TaALAD1a (Delta-aminolevulinic acid dehydratase), Triticum aestivum

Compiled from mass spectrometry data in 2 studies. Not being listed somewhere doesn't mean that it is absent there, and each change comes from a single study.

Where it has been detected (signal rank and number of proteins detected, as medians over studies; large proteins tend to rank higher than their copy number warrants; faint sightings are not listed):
• starchy endosperm | #120 of 830 (1 study)
• endosperm transfer cells | #150 of 900 (1 study)
• sub-aleurone | #170 of 710 (1 study)
• aleurone | #340 of 810 (1 study)
• leaf | #2500 of 4100 (1 study)

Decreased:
• leaves of hydroponically grown wheat seedlings (cultivar Leningradskaya 6) | drought (20% PEG-6000, 8 days) vs control | 1.4-fold (n=3)